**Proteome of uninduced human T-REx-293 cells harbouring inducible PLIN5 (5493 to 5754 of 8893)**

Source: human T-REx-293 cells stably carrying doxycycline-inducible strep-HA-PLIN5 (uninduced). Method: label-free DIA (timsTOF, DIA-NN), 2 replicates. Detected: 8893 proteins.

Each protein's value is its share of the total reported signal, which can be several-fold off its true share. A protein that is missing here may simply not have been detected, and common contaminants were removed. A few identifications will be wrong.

gene	name	amount (ppm)	found in
MAPK1IP1L	MAPK-interacting and spindle-stabilizing protein-like	21	2/2
EVPL	Envoplakin	21	2/2
CLK2	Dual specificity protein kinase CLK2	21	2/2
POLR3H	DNA-directed RNA polymerase III subunit RPC8	21	2/2
ZKSCAN1	Zinc finger protein with KRAB and SCAN domains 1	21	2/2
SESN1	Sestrin-1	21	2/2
LIN37	Protein lin-37 homolog	21	2/2
LMAN2L	VIP36-like protein	21	2/2
CC2D1B	Coiled-coil and C2 domain-containing protein 1B	21	2/2
CACNA2D1	Voltage-dependent calcium channel subunit alpha-2/delta-1	21	2/2
PSMC3IP	Homologous-pairing protein 2 homolog	21	2/2
HSPA13	Heat shock 70 kDa protein 13	21	2/2
SLC25A25	Mitochondrial adenyl nucleotide antiporter SLC25A25	21	2/2
HDAC7	Histone deacetylase 7	21	2/2
DHDDS	Dehydrodolichyl diphosphate synthase complex subunit DHDDS	21	2/2
MGAT1	Alpha-1,3-mannosyl-glycoprotein 2-beta-N-acetylglucosaminyltransferase	21	2/2
GGT7	Glutathione hydrolase 7	21	2/2
NAGA	Alpha-N-acetylgalactosaminidase	21	2/2
BLOC1S2	Biogenesis of lysosome-related organelles complex 1 subunit 2	21	2/2
B3GALNT2	UDP-GalNAc:beta-1,3-N-acetylgalactosaminyltransferase 2	21	2/2
TTI2	TELO2-interacting protein 2	21	2/2
DMAC2	Distal membrane-arm assembly complex protein 2	21	2/2
CCDC93	Coiled-coil domain-containing protein 93	21	2/2
PRKRIP1	PRKR-interacting protein 1	21	2/2
POLL	DNA polymerase lambda	21	2/2
NOCT	Nocturnin	21	2/2
PACS1	Phosphofurin acidic cluster sorting protein 1	21	2/2
SREK1IP1	Protein SREK1IP1	21	2/2
FKBP9	Peptidyl-prolyl cis-trans isomerase FKBP9	21	2/2
CCDC88A	Girdin	21	2/2
ITSN2	Intersectin-2	21	2/2
LDLR	Low-density lipoprotein receptor	21	2/2
CENPC	Centromere protein C	21	2/2
TSR2	Pre-rRNA-processing protein TSR2 homolog	21	2/2
APPL2	DCC-interacting protein 13-beta	21	2/2
CCP110	Centriolar coiled-coil protein of 110 kDa	21	2/2
FAM171A1	Protein FAM171A1	21	2/2
DIPK2A	Divergent protein kinase domain 2A	21	2/2
BPGM	Bisphosphoglycerate mutase	21	2/2
BRPF3	Bromodomain and PHD finger-containing protein 3	21	2/2
RNF181	E3 ubiquitin-protein ligase RNF181	21	2/2
ATRAID	All-trans retinoic acid-induced differentiation factor	21	2/2
AVL9	Late secretory pathway protein AVL9 homolog	21	2/2
SLC25A44	Solute carrier family 25 member 44	21	2/2
MYBL2	Myb-related protein B	21	2/2
CFAP43	Cilia- and flagella-associated protein 43	21	2/2
GTPBP6	Putative GTP-binding protein 6	21	2/2
CINP	Cyclin-dependent kinase 2-interacting protein	21	2/2
PEX1	Peroxisomal ATPase PEX1	21	2/2
ARID3B	AT-rich interactive domain-containing protein 3B	21	2/2
RAB39A	Ras-related protein Rab-39A	21	2/2
TDRD3	Tudor domain-containing protein 3	21	2/2
GALK2	N-acetylgalactosamine kinase	21	2/2
CAMSAP3	Calmodulin-regulated spectrin-associated protein 3	21	2/2
HSP90AA4P	Putative heat shock protein HSP 90-alpha A4	21	2/2
SIMC1	SUMO-interacting motif-containing protein 1	21	2/2
PEX16	Peroxisomal membrane protein PEX16	21	2/2
RXRB	Retinoic acid receptor RXR-beta	21	2/2
FMNL2	Formin-like protein 2	21	2/2
AP4S1	AP-4 complex subunit sigma-1	21	2/2
UBAP1	Ubiquitin-associated protein 1	21	2/2
NCEH1	Neutral cholesterol ester hydrolase 1	21	2/2
DNAJC30	DnaJ homolog subfamily C member 30, mitochondrial	21	2/2
ITGA4	Integrin alpha-4	21	2/2
SNAP47	Synaptosomal-associated protein 47	21	2/2
COMMD8	COMM domain-containing protein 8	21	2/2
CHEK2	Serine/threonine-protein kinase Chk2	21	2/2
PRXL2B	Prostamide/prostaglandin F synthase	21	2/2
ALKBH8	tRNA (carboxymethyluridine(34)-5-O)-methyltransferase ALKBH8	21	2/2
DOCK4	Dedicator of cytokinesis protein 4	21	2/2
SUFU	Suppressor of fused homolog	21	2/2
TAF8	Transcription initiation factor TFIID subunit 8	21	2/2
MAPT	Microtubule-associated protein tau	21	2/2
ACAP2	Arf-GAP with coiled-coil, ANK repeat and PH domain-containing protein 2	21	2/2
ZNF451	E3 SUMO-protein ligase ZNF451	21	2/2
INPP5E	Phosphatidylinositol polyphosphate 5-phosphatase type IV	21	2/2
PUDP	Pseudouridine-5'-phosphatase	21	2/2
Q6ZSR9	Uncharacterized protein FLJ45252	21	2/2
ACADS	Short-chain specific acyl-CoA dehydrogenase, mitochondrial	21	2/2
MED17	Mediator of RNA polymerase II transcription subunit 17	21	2/2
CLCN7	H(+)/Cl(-) exchange transporter 7	21	2/2
TDG	G/T mismatch-specific thymine DNA glycosylase	21	2/2
HDAC6	Protein deacetylase HDAC6	21	2/2
TRIQK	Triple QxxK/R motif-containing protein	21	2/2
VIPAS39	Spermatogenesis-defective protein 39 homolog	21	2/2
CNTN1	Contactin-1	21	2/2
DOP1B	Protein DOP1B	21	2/2
SDHAF3	Succinate dehydrogenase assembly factor 3, mitochondrial	21	2/2
AFF2	AF4/FMR2 family member 2	21	2/2
SHC1	SHC-transforming protein 1	21	2/2
EXT2	Exostosin-2	21	2/2
SLC7A11	Cystine/glutamate transporter	21	2/2
ERCC1	DNA excision repair protein ERCC-1	21	2/2
BRIP1	Fanconi anemia group J protein	21	2/2
SLC30A1	Proton-coupled zinc antiporter SLC30A1	21	2/2
SIK3	Serine/threonine-protein kinase SIK3	21	2/2
PTPRU	Receptor-type tyrosine-protein phosphatase U	21	2/2
METTL14	N(6)-adenosine-methyltransferase non-catalytic subunit METTL14	21	2/2
CYB5R4	Cytochrome b5 reductase 4	21	2/2
SIAE	Sialate O-acetylesterase	21	2/2
HDDC3	Guanosine-3',5'-bis(diphosphate) 3'-pyrophosphohydrolase MESH1	21	2/2
WHR1	Winged helix repair factor 1	21	2/2
RUSF1	RUS family member 1	21	2/2
RCCD1	RCC1 domain-containing protein 1	21	2/2
VAMP4	Vesicle-associated membrane protein 4	21	2/2
FAM241A	Uncharacterized protein FAM241A	21	2/2
MAPKAP1	Target of rapamycin complex 2 subunit MAPKAP1	21	2/2
ZNF134	Zinc finger protein 134	21	2/2
NAAA	N-acylethanolamine-hydrolyzing acid amidase	21	2/2
BRF1	Transcription factor IIIB 90 kDa subunit	20	2/2
PUSL1	tRNA pseudouridine synthase-like 1	20	2/2
MIS18A	Protein Mis18-alpha	20	2/2
CARMIL2	Capping protein, Arp2/3 and myosin-I linker protein 2	20	2/2
GALNT11	Polypeptide N-acetylgalactosaminyltransferase 11	20	2/2
TMEM126B	Complex I assembly factor TMEM126B, mitochondrial	20	2/2
ATL1	Atlastin-1	20	2/2
OTULINL	Inactive ubiquitin thioesterase OTULINL	20	2/2
SIN3B	Paired amphipathic helix protein Sin3b	20	2/2
PAX6	Paired box protein Pax-6	20	2/2
WDSUB1	WD repeat, SAM and U-box domain-containing protein 1	20	2/2
MED6	Mediator of RNA polymerase II transcription subunit 6	20	2/2
MINK1	Misshapen-like kinase 1	20	2/2
WDR83	WD repeat domain-containing protein 83	20	2/2
BRCA1	Breast cancer type 1 susceptibility protein	20	2/2
CDK8	Cyclin-dependent kinase 8	20	2/2
FLYWCH2	FLYWCH family member 2	20	2/2
DPH7	Diphthine methyltransferase	20	2/2
BCAS3	BCAS3 microtubule associated cell migration factor	20	2/2
GALNS	N-acetylgalactosamine-6-sulfatase	20	2/2
ACSF2	Medium-chain acyl-CoA ligase ACSF2, mitochondrial	20	2/2
GALNT1	Polypeptide N-acetylgalactosaminyltransferase 1	20	2/2
ZNF12	Zinc finger protein 12	20	1/2
AFG2B	ATPase family gene 2 protein homolog B	20	2/2
BRAP	BRCA1-associated protein	20	2/2
FHL2	Four and a half LIM domains protein 2	20	2/2
POLR2K	DNA-directed RNA polymerases I, II, and III subunit RPABC4	20	2/2
KANSL1	KAT8 regulatory NSL complex subunit 1	20	2/2
INPP4A	Inositol polyphosphate-4-phosphatase type I A	20	2/2
RIMOC1	RAB7A-interacting MON1-CCZ1 complex subunit 1	20	2/2
SLC7A2	Cationic amino acid transporter 2	20	2/2
CYP20A1	Cytochrome P450 20A1	20	2/2
KAT5	Histone acetyltransferase KAT5	20	2/2
CLOCK	Circadian locomoter output cycles protein kaput	20	2/2
CEP83	Centrosomal protein of 83 kDa	20	2/2
PBX2	Pre-B-cell leukemia transcription factor 2	20	2/2
WWOX	WW domain-containing oxidoreductase	20	2/2
FRMD8	FERM domain-containing protein 8	20	2/2
GSTA4	Glutathione S-transferase A4	20	2/2
SVIP	Small VCP/p97-interacting protein	20	2/2
EFNA5	Ephrin-A5	20	2/2
WDTC1	WD and tetratricopeptide repeats protein 1	20	2/2
RAI1	Retinoic acid-induced protein 1	20	2/2
TMEM50A	Transmembrane protein 50A	20	2/2
ZDHHC5	Palmitoyltransferase ZDHHC5	20	2/2
RRN3	RNA polymerase I-specific transcription initiation factor RRN3	20	2/2
EML2	Echinoderm microtubule-associated protein-like 2	20	2/2
SNAPC4	snRNA-activating protein complex subunit 4	20	2/2
RB1CC1	RB1-inducible coiled-coil protein 1	20	2/2
MRTFA	Myocardin-related transcription factor A	20	2/2
ATP11B	Phospholipid-transporting ATPase IF	20	2/2
TCEAL4	Transcription elongation factor A protein-like 4	20	2/2
UBN2	Ubinuclein-2	20	2/2
ABHD6	Monoacylglycerol lipase ABHD6	20	2/2
RASA1	Ras GTPase-activating protein 1	20	2/2
MAD2L2	Mitotic spindle assembly checkpoint protein MAD2B	20	2/2
PTPRD/PTPRS	Receptor-type tyrosine-protein phosphatase delta	20	2/2
C15orf61	Uncharacterized protein C15orf61	20	2/2
DCAF15	DDB1- and CUL4-associated factor 15	20	2/2
MYO5A	Unconventional myosin-Va	20	2/2
SLC35A1	CMP-sialic acid transporter	20	2/2
BCAR1	Breast cancer anti-estrogen resistance protein 1	20	2/2
VEZT	Vezatin	20	2/2
RILPL1	RILP-like protein 1	20	2/2
ZFC3H1	Zinc finger C3H1 domain-containing protein	20	2/2
EP400P1	Putative EP400-like protein	20	2/2
TOR3A	Torsin-3A	20	2/2
EPHB3/EPHB4	Ephrin type-B receptor 3	20	2/2
AFTPH	Aftiphilin	20	2/2
CHFR	E3 ubiquitin-protein ligase CHFR	20	2/2
RALGAPA1	Ral GTPase-activating protein subunit alpha-1	20	2/2
CD55	Complement decay-accelerating factor	20	2/2
PDZD11	PDZ domain-containing protein 11	20	2/2
GTF3C6	General transcription factor 3C polypeptide 6	20	2/2
TTC7B	Tetratricopeptide repeat protein 7B	20	2/2
TMEM68	DGAT1/2-independent enzyme synthesizing storage lipids	20	2/2
MED29	Mediator of RNA polymerase II transcription subunit 29	20	2/2
C19orf25	UPF0449 protein C19orf25	20	2/2
ARHGAP21	Rho GTPase-activating protein 21	20	2/2
PSEN2	Presenilin-2	20	2/2
FAM76B	Protein FAM76B	20	2/2
MON1B	Vacuolar fusion protein MON1 homolog B	20	2/2
ZNF512B	Zinc finger protein 512B	20	2/2
E2F4	Transcription factor E2F4	20	2/2
SIPA1	Signal-induced proliferation-associated protein 1	20	2/2
ZYG11B	Protein zyg-11 homolog B	20	2/2
PFKFB2	6-phosphofructo-2-kinase/fructose-2,6-bisphosphatase 2	20	2/2
NGRN	Neugrin	20	2/2
DMXL2	DmX-like protein 2	20	2/2
ANKMY2	Ankyrin repeat and MYND domain-containing protein 2	20	2/2
TMEM87A	Transmembrane protein 87A	20	2/2
IFI30	Gamma-interferon-inducible lysosomal thiol reductase	20	2/2
CPNE2	Copine-2	20	2/2
GCA	Grancalcin	20	2/2
PRELID1	PRELI domain-containing protein 1, mitochondrial	20	2/2
MANEA	Glycoprotein endo-alpha-1,2-mannosidase	20	2/2
CD109	CD109 antigen	20	2/2
KIAA1191	Putative monooxygenase p33MONOX	20	2/2
STK10	Serine/threonine-protein kinase 10	20	2/2
LYSMD2	LysM and putative peptidoglycan-binding domain-containing protein 2	20	2/2
CLCN3	H(+)/Cl(-) exchange transporter 3	20	2/2
INTS2	Integrator complex subunit 2	20	2/2
MCUB	Calcium uniporter regulatory subunit MCUb, mitochondrial	20	2/2
KDM6A	Lysine-specific demethylase 6A	20	2/2
FEM1A	Protein fem-1 homolog A	20	2/2
TBC1D2B	TBC1 domain family member 2B	20	2/2
CYBC1	Cytochrome b-245 chaperone 1	20	2/2
ATG2B	Autophagy-related protein 2 homolog B	20	2/2
MGAT2	Alpha-1,6-mannosyl-glycoprotein 2-beta-N-acetylglucosaminyltransferase	20	2/2
CAMK1D	Calcium/calmodulin-dependent protein kinase type 1D	20	2/2
CHPT1	Cholinephosphotransferase 1	20	2/2
KIF3C/KIF3B	Kinesin-like protein KIF3C	20	2/2
TRUB2	Pseudouridylate synthase TRUB2, mitochondrial	20	2/2
ORMDL3	ORM1-like protein 3	20	2/2
LYRM4	LYR motif-containing protein 4	20	2/2
JMJD1C	Probable JmjC domain-containing histone demethylation protein 2C	20	2/2
DNAJB14	DnaJ homolog subfamily B member 14	20	2/2
CLN8	Protein CLN8	20	2/2
ITGB3BP	Centromere protein R	20	2/2
ZNHIT3	Zinc finger HIT domain-containing protein 3	20	2/2
GNPTAB	N-acetylglucosamine-1-phosphotransferase subunits alpha/beta	20	2/2
RNF123	E3 ubiquitin-protein ligase RNF123	20	2/2
WDR73	Integrator complex assembly factor WDR73	20	2/2
RLIM	E3 ubiquitin-protein ligase RLIM	20	2/2
IBTK	Inhibitor of Bruton tyrosine kinase	20	2/2
HMGCL	Hydroxymethylglutaryl-CoA lyase, mitochondrial	20	2/2
CHMP4C	Charged multivesicular body protein 4c	20	2/2
ARMH3	Armadillo-like helical domain-containing protein 3	20	2/2
PTPRK	Receptor-type tyrosine-protein phosphatase kappa	20	2/2
FKBP14	Peptidyl-prolyl cis-trans isomerase FKBP14	20	2/2
ARHGEF6	Rho guanine nucleotide exchange factor 6	20	2/2
LSM10	U7 snRNA-associated Sm-like protein LSm10	20	2/2
CDAN1	Codanin-1	19	2/2
GEN1	Flap endonuclease GEN homolog 1	19	2/2
TLE5	TLE family member 5	19	2/2
CREG1	Protein CREG1	19	2/2
ZFYVE19	Abscission/NoCut checkpoint regulator	19	2/2
ARHGAP10	Rho GTPase-activating protein 10	19	2/2
RBM38	RNA-binding protein 38	19	2/2
TIMM8B	Mitochondrial import inner membrane translocase subunit Tim8 B	19	2/2
PKNOX1	Homeobox protein PKNOX1	19	2/2
BPHL	Serine hydrolase BPHL	19	2/2
SSX2IP	Afadin- and alpha-actinin-binding protein	19	2/2
NFKBIL1	NF-kappa-B inhibitor-like protein 1	19	2/2
RAB29	Ras-related protein Rab-7L1	19	2/2
TMEM59	Transmembrane protein 59	19	2/2
RMI1	RecQ-mediated genome instability protein 1	19	2/2
EPN2	Epsin-2	19	2/2
POFUT2	GDP-fucose protein O-fucosyltransferase 2	19	2/2
MOB3A	MOB kinase activator 3A	19	2/2
FRYL	Protein furry homolog-like	19	2/2
MYO19	Unconventional myosin-XIX	19	2/2
TBC1D7	TBC1 domain family member 7	19	2/2